Title: Coatomer subunit beta (Copb1) in Rattus norvegicus

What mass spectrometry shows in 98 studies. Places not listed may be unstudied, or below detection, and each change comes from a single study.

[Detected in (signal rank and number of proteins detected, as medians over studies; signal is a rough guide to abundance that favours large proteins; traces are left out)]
- prostate  no. 67 of 3900 (1 study)
- neurointermediate lobe of pituitary  no. 160 of 7400 (2 studies)
- cardiomyocyte-neuron co-culture  no. 140 of 2500 (1 study)
- cardiac fibroblasts  no. 190 of 2800 (1 study)
- RCS cells  no. 230 of 3400 (1 study)
- INS-1E cells  no. 340 of 6300 (2 studies, 150 to 520)
- primitive heart tube  no. 370 of 7100 (1 study)
- astrocytes  no. 230 of 2200 (2 studies, 200 to 260)
- Sertoli cells  no. 320 of 4400 (1 study)
- heart primordium  no. 420 of 7200 (1 study)
- submandibular gland  no. 340 of 4700 (1 study)
- INS-1 832/13 cells  no. 300 of 3200 (1 study)
- spermatids  no. 350 of 4200 (1 study)
- biotube graft  no. 220 of 1600 (1 study)
- PC12 cells  no. 340 of 3600 (3 studies, 210 to 480)
- NR8383 macrophages  no. 210 of 1300 (1 study)
- spermatocytes  no. 420 of 4300 (1 study)
- cardiomyocytes  no. 380 of 3500 (4 studies, 250 to 1100)
- thymus  no. 450 of 3800 (1 study)
- NR8383 cells  no. 480 of 3700 (2 studies, 170 to 780)
- cultured neuronal cells  no. 630 of 6300 (1 study)
- left atrium  no. 630 of 5600 (1 study)
- oligodendrocyte precursor cells  no. 510 of 3400 (1 study)
- right atrium  no. 680 of 5700 (1 study)
- INS-1 cells  no. 640 of 5000 (1 study)
- C6 cells  no. 300 of 1100 (2 studies, 280 to 320)
- lung  no. 710 of 5100 (3 studies, 620 to 750)
- cortical neurons  no. 590 of 3300 (2 studies, 590 to 600)
- liver  no. 640 of 3300 (13 studies, middle half 580 to 770)
- heart ventricle  no. 540 of 2100 (1 study)
- lateral septum  no. 740 of 3800 (1 study)
- colon  no. 520 of 1800 (1 study)
- ovary  no. 640 of 2400 (1 study)
- bone marrow mesenchymal stromal cells  no. 1200 of 7300 (1 study)
- right ventricle  no. 1000 of 5300 (1 study)
- skin  no. 390 of 780 (1 study)
- left ventricle  no. 1000 of 5400 (1 study)
- kidney  no. 920 of 4000 (6 studies, 840 to 1200)
- cochlea  no. 670 of 2000 (1 study)
- skeletal muscle  no. 880 of 3400 (1 study)
- testis  no. 870 of 3000 (4 studies, 720 to 940)
- trigeminal ganglion  no. 1100 of 4800 (1 study)
- spleen  no. 890 of 2600 (1 study)
- spinal cord  no. 1400 of 5500 (4 studies, 1300 to 1900)
- medial amygdala  no. 1300 of 4500 (1 study)
- heart  no. 1300 of 4100 (10 studies, middle half 1100 to 1600)
- hippocampus  no. 1300 of 4400 (9 studies, middle half 1200 to 1400)
- primary hepatocytes  no. 950 of 2200 (1 study)
- medial prefrontal cortex  no. 1400 of 4500 (1 study)
- kidney tubules  no. 1600 of 5900 (1 study)
- cerebral cortex  no. 1400 of 3900 (1 study)
- neocortex  no. 1300 of 3300 (1 study)
- muscle  no. 860 of 1400 (1 study)
- frontal cortex  no. 1900 of 5800 (2 studies, 1200 to 2600)
- heart left ventricle  no. 1400 of 3300 (4 studies, 340 to 1600)
- brain  no. 1400 of 3200 (9 studies, middle half 1100 to 1500)
- cerebellum molecular layer  no. 1800 of 5100 (1 study)
- glomerulus  no. 2000 of 6200 (1 study)
- cerebellar white matter  no. 1800 of 4900 (1 study)
- atrial cardiomyocytes  no. 2000 of 4400 (1 study)
- nucleus accumbens  no. 2500 of 5900 (2 studies, 1500 to 3500)

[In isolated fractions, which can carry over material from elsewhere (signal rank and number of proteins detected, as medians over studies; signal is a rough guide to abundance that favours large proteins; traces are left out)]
- INS-1E cells, membranes  no. 200 of 9300 (1 study)
- L6 myoblasts, membranes  no. 240 of 6200 (1 study)
- PC12 cells, culture medium  no. 310 of 1600 (2 studies, 260 to 360)
- cultured neuronal cells, culture medium  no. 520 of 2900 (1 study)
- cultured neurons, membranes  no. 590 of 2300 (1 study)
- liver, microsomes  no. 1000 of 5400 (1 study)
- INS-1E cells, nucleus  no. 1400 of 9300 (1 study)
- INS-1E cells, cytoplasm  no. 1200 of 6800 (1 study)
- frontal cortex, synaptosomes  no. 1800 of 6700 (1 study)

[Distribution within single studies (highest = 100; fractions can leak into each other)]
- lung 100, liver 97, testis 90, kidney 88, down to skeletal muscle 26
- fractions of INS-1E cells: membranes 100, whole 37, cytoplasm 16, nucleus 16

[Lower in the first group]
- VAMP7 knockout vs wild type, in secreted proteins in the culture medium of rat PC12 cells: 2.5-fold (n=3)

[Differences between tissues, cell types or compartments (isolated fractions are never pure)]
- brain vs liver, in Rattus norvegicus: 1.5-fold lower (n=3)
- defect callus with scaffold vs contralateral bone, diabetic rats, 21 days, in femoral bone tissue of rats: 1.3-fold lower (n=4)
- cytoplasm vs total lysate, in Rattus norvegicus INS-1E cells: 2.9-fold lower (n=3)
- membrane fraction vs total lysate, in Rattus norvegicus INS-1E cells: 2.2-fold higher (n=3)
- nucleus vs total lysate, in Rattus norvegicus INS-1E cells: 2.4-fold lower (n=3)
- left atrium vs left ventricle, in heart tissue of rats: 1.8-fold higher (n=3)
- liver vs brain, in Rattus norvegicus: 2.1-fold higher (n=8, technical repeats)
- right atrium vs right ventricle, in heart tissue of rats: 1.6-fold higher (n=3)